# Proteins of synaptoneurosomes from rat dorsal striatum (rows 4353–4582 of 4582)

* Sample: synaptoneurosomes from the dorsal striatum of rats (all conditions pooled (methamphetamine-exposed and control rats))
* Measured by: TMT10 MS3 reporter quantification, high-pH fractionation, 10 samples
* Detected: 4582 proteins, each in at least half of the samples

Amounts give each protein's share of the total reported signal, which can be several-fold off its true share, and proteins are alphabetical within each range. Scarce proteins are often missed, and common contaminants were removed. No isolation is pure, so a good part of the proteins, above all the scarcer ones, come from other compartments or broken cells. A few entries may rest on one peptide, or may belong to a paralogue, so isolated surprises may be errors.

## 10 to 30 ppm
symbol	protein
Aar2	Protein AAR2 homolog
Abca7	ATP-binding cassette sub-family A member 7
Abhd5	1-acylglycerol-3-phosphate O-acyltransferase ABHD5
Abl1	Tyrosine-protein kinase
Acss3	Acyl-CoA synthetase short-chain family member 3, mitochondrial
Adora1	Adenosine receptor A1
Aktip	AKT-interacting protein
Amfr	Autocrine motility factor receptor
Amt	Aminomethyltransferase
Anapc1	Anaphase promoting complex subunit 1
Anapc16	Anaphase-promoting complex subunit 16
Ankrd40	Ankyrin repeat domain 40
Anxa1	Annexin A1
Aph1bl2	Gamma-secretase subunit APH-1
Api5	Apoptosis inhibitor 5
Arhgap33	Rho GTPase activating protein 33
Arhgef26	Rho guanine nucleotide exchange factor 26
Ark2n	RIKEN cDNA 8030462N17 gene
Arsb	Arylsulfatase B
Atg14	Beclin 1-associated autophagy-related key regulator
Atxn2	Ataxin 2
B3galt6	Hexosyltransferase
Bid	BH3-interacting domain death agonist
Btf3	Transcription factor BTF3
Ca5b	Carbonic anhydrase 5B, mitochondrial
Cables2	Cdk5 and Abl enzyme substrate 2
Caln1	Calcium-binding protein 8
Capn7	Calpain 7
Ccdc141	Coiled-coil domain-containing protein 141
Cdkn1b	Cyclin dependent kinase inhibitor
Celsr2	Cadherin EGF LAG seven-pass G-type receptor 2
Cep41	Centrosomal protein of 41 kDa
Clcn2	Chloride channel protein 2
Clcn4	H(+)/Cl(-) exchange transporter 4
Cldn12	Claudin 12
Cmip	C-Maf-inducing protein
Cnnm3	Metal transporter
Cryl1	Lambda-crystallin homolog
Dab1	Disabled homolog 1
Dact3	Dishevelled-binding antagonist of beta-catenin 3
Dchs1	Protocadherin-16
Dcxr	L-xylulose reductase
Dennd1a	DENN domain containing 1A
Dipk1b	Divergent protein kinase domain 1B
Dmac2	Distal membrane-arm assembly complex protein 2
Dop1b	DOP1 leucine zipper like protein B
Dpm1	Dolichol-phosphate mannosyltransferase subunit 1
Ebag9	Receptor-binding cancer antigen expressed on SiSo cells
Edc4	Enhancer of mRNA-decapping protein 4
Elac2	Zinc phosphodiesterase ELAC protein 2
Elapor1	Endosome-lysosome associated apoptosis and autophagy regulator 1
Emc7	ER membrane protein complex subunit 7
ENSRNOG00000069443	Heterogeneous nuclear ribonucleoprotein Q acidic domain-containing protein
Eva1a	Eva-1 homolog A, regulator of programmed cell death
Evi5	Ecotropic viral integration site 5
Fam169a	Family with sequence similarity 169, member A
Fam98c	Family with sequence similarity 98, member C
Fat3	Protocadherin Fat 3
Gcc2	GRIP and coiled-coil domain-containing protein 2
Gfpt1	Glutamine--fructose-6-phosphate aminotransferase [isomerizing] 1
Gigyf1	GRB10 interacting GYF protein 1
Glcci1	Glucocorticoid induced 1
Golph3	Golgi phosphoprotein 3
Gprasp1	G-protein coupled receptor-associated sorting protein 1
Gtpbp1	GTP-binding protein 1
Hgsnat	Heparan-alpha-glucosaminide N-acetyltransferase
Higd1a	HIG1 domain family member 1A, mitochondrial
Hikeshi	Protein Hikeshi
Hnrnpr	Heterogeneous nuclear ribonucleoprotein R
Hook1	Hook microtubule-tethering protein 1
Ift122	Intraflagellar transport 122
Igsf9b	Protein turtle homolog B
Il6st	Interleukin-6 receptor subunit beta
Immp1l	Mitochondrial inner membrane protease subunit
Inpp5b	phosphoinositide 5-phosphatase
Inpp5e	Phosphatidylinositol polyphosphate 5-phosphatase type IV
Inppl1	Phosphatidylinositol 3,4,5-trisphosphate 5-phosphatase 2
Ipo13	Importin-13
Jam2	Junctional adhesion molecule 2
Jpt2	Jupiter microtubule associated homolog 2
Kcnj3	G protein-activated inward rectifier potassium channel 1
Kcnmb4	Calcium-activated potassium channel subunit beta-4
Klc4	Kinesin light chain 4
Kndc1	Kinase non-catalytic C-lobe domain containing 1
Kpna2	Importin subunit alpha
Krit1	KRIT1, ankyrin repeat containing
Lgi2	Leucine-rich repeat LGI family, member 2
Lhpp	Phospholysine phosphohistidine inorganic pyrophosphate phosphatase
Lman2l	Lectin, mannose-binding 2-like
Lrba	LPS responsive beige-like anchor protein
Lrch2	Leucine-rich repeats and calponin homology (CH) domain containing 2
Lrfn5	Leucine-rich repeat and fibronectin type-III domain-containing protein 5
Lrrc4	Leucine-rich repeat-containing protein 4
Ltn1	E3 ubiquitin-protein ligase listerin
Mdp1	Magnesium-dependent phosphatase 1
Megf8	Multiple epidermal growth factor-like domains protein 8
Mfn1	Mitofusin-1
Micall1	MICAL-like protein 1
Mrpl17	Large ribosomal subunit protein bL17m
Mrpl20	Mitochondrial ribosomal protein L20
Mrpl27	Mitochondrial ribosomal protein L27
Mrpl45	Mitochondrial ribosomal protein L45
Mrps10	Small ribosomal subunit protein uS10m
Mrs2	Magnesium transporter MRS2 homolog, mitochondrial
Mt-nd4l	NADH-ubiquinone oxidoreductase chain 4L
Mtss1	MTSS I-BAR domain containing 1
Mvk	Mevalonate kinase
Naga	Alpha-N-acetylgalactosaminidase
Necap2	Adaptin ear-binding coat-associated protein 2
Niban2	Protein Niban 2
Nrbp1	Nuclear receptor binding protein 1
Ntpcr	Nucleoside-triphosphatase, cancer-related
Ntrk1	High affinity nerve growth factor receptor
Odr4	Protein odr-4 homolog
Osbpl7	Oxysterol-binding protein
Otud7a	ubiquitinyl hydrolase 1
Paip2	Polyadenylate-binding protein-interacting protein 2
Pcsk1	Neuroendocrine convertase 1
Pde4a	3',5'-cyclic-AMP phosphodiesterase 4A
Phlpp1	PH domain leucine-rich repeat protein phosphatase 1
Pkn2	Serine/threonine-protein kinase N2
Pld5	Phospholipase D family, member 5
Plekhf1	Pleckstrin homology domain-containing family F member 1
Plin4	Perilipin 4
Podxl2	Podocalyxin-like 2
Polr2h	DNA-directed RNA polymerases I, II, and III subunit RPABC3
Ppig	Peptidyl-prolyl cis-trans isomerase G
Ppip5k1	Inositol hexakisphosphate and diphosphoinositol-pentakisphosphate kinase 1
Ppp1r11	E3 ubiquitin-protein ligase PPP1R11
Prpf8	Pre-mRNA processing factor 8
Prr7	Proline-rich protein 7
Psph	Phosphoserine phosphatase
Ptpn4	Tyrosine-protein phosphatase non-receptor type
Ptpn6	Tyrosine-protein phosphatase non-receptor type 6
Ptprg	protein-tyrosine-phosphatase
Q642A4	UPF0598 protein C8orf82 homolog
Q6AY64	UPF0669 protein C6orf120 homolog
Rad23a	UV excision repair protein RAD23
Rassf2	Ras association domain-containing protein 2
Rbm3	RNA-binding protein 3
Ret	Proto-oncogene tyrosine-protein kinase receptor Ret
RGD1560784	RIKEN cDNA B630019K06 gene
Rictor	RPTOR independent companion of MTOR, complex 2
Rig1	RNA helicase
Rin1	Ras and Rab interactor 1
Rnf11	Ring finger protein 11-like 1
Rnf130	E3 ubiquitin-protein ligase RNF130
Rnf41	E3 ubiquitin-protein ligase NRDP1
Rtca	RNA 3'-terminal-phosphate cyclase (ATP)
Rusf1	RUS family member 1
Rwdd1	RWD domain-containing protein 1
Safb2	Scaffold attachment factor B2
Sdhd	Succinate dehydrogenase [ubiquinone] cytochrome b small subunit, mitochondrial
Sdsl	Serine dehydratase-like
Sec14l1	SEC14-like lipid binding 1
Sec16a	Protein transport protein sec16
Selenot	Thioredoxin reductase-like selenoprotein T
Sema4c	Semaphorin 4C
Shb	SH2 domain containing adaptor protein B
Sipa1l3	Signal-induced proliferation-associated 1 like 3
Slc25a40	Mitochondrial glutathione transporter SLC25A40
Slc35f3	Solute carrier family 35, member F3
Slc4a2	Anion exchange protein 2
Slc6a15	Sodium-dependent neutral amino acid transporter B(0)AT2
Slc6a2	Transporter
Slit1	Slit homolog 1 protein
Smap2	Small ArfGAP2
Smg5	Nonsense-mediated mRNA decay factor
Snap47	Synaptosomal-associated protein 47
Snx25	Sorting nexin 25
Sorl1	Sortilin-related receptor
Speg	Striated muscle-specific serine/threonine-protein kinase
Stard3	StAR-related lipid transfer protein 3
Stt3b	dolichyl-diphosphooligosaccharide--protein glycotransferase
Supt5h	Transcription elongation factor SPT5
Tbc1d22b	TBC1 domain family, member 22B
Tbr1	T-box brain transcription factor 1
Tdrd3	Tudor domain-containing protein 3
Tfb1m	Dimethyladenosine transferase 1, mitochondrial
Timm23b	Mitochondrial import inner membrane translocase subunit TIM23
Tmed2	Transmembrane emp24 domain-containing protein 2
Tmem119	Transmembrane protein 119
Tmem63b	Transmembrane protein 63B
Tmem68	Transmembrane protein 68
Trip12	E3 ubiquitin-protein ligase TRIP12
Trip4	Thyroid hormone receptor interactor 4
Tspan15	Tetraspanin
Tubg2	Tubulin gamma chain
Ubqln4	Ubiquilin 4
Upf2	UPF2, regulator of nonsense mediated mRNA decay
Usp10	Ubiquitin carboxyl-terminal hydrolase 10
Usp31	ubiquitinyl hydrolase 1
Vstm2a	V-set and transmembrane domain containing 2A
Vwa5a	von Willebrand factor A domain-containing protein 5A
Wasf2	Wiskott-Aldrich syndrome protein family member
Wdr81	WD repeat-containing protein 81
Xiap	E3 ubiquitin-protein ligase XIAP
Xpo5	Exportin 5

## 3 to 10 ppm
symbol	name
Actbl2	Actin, beta-like 2
Azi2	5-azacytidine-induced protein 2
Brinp3	BMP/retinoic acid-inducible neural-specific protein 3
Carm1	Histone-arginine methyltransferase CARM1
Ccp110	Centriolar coiled-coil protein 110
Cdc26	Anaphase-promoting complex subunit CDC26
Eif3m	Eukaryotic translation initiation factor 3 subunit M
Eml6	EMAP like 6
Fam168a	Family with sequence similarity 168, member A
Gmpr2	GMP reductase
Guf1	GTP binding elongation factor GUF1
Hist2h3c2	Histone H3
Hnrnpul2	Heterogeneous nuclear ribonucleoprotein U-like 2
Larp6	La ribonucleoprotein 6, translational regulator
Lhfpl2	LHFPL tetraspan subfamily member 2
Mon2	Protein MON2 homolog
Oprm1	Mu-type opioid receptor
Oscp1	Protein OSCP1
Ostm1	Osteoclastogenesis associated transmembrane protein 1
Ppp1r3g	Protein phosphatase 1, regulatory subunit 3G
Ptp4a1	Protein tyrosine phosphatase type IVA 1
Q6LED0	Histone H3.1
Qars1	Glutamine--tRNA ligase
Rab11a	Ras-related protein Rab-11A
Scn8a	Sodium channel protein type 8 subunit alpha
Snx17	Sorting nexin-17
Susd5	Sushi domain containing 5
Tbc1d14	TBC1 domain family member 14
Vmp1	Vacuole membrane protein 1
Vps41	Vacuolar protein sorting-associated protein 41 homolog
Vps4b	vesicle-fusing ATPase
Zpr1	ZPR1 zinc finger